== creb1a, Creb1 protein in Danio rerio ==

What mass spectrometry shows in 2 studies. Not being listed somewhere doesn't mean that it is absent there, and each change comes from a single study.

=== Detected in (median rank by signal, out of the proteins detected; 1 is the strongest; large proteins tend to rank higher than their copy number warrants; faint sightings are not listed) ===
- atrium	#2100 of 5300 (1 study)
- PAC2 cells	#2500 of 6400 (1 study)
- ventricle	#2500 of 5000 (1 study)